**Gallus gallus POGLUT1 CAP10 domain-containing protein**

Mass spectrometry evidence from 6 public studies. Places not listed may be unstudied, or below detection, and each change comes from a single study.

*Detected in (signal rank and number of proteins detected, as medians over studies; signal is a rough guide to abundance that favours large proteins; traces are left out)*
* chondrogenic micromass culture: #1200 of 5900 (1 study)
* midbrain: #1900 of 5800 (1 study)
* brain: #2000 of 6300 (1 study)
* DT40 cells: #2700 of 6100 (1 study)
* liver: #2900 of 5300 (1 study)

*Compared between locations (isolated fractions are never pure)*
* migrasomes (collagen) vs cell body, in Gallus gallus embryo cells: 2-fold higher (n=3)
* migrasomes (trypsin) vs cell body, in Gallus gallus embryo cells: 2.2-fold higher (n=2)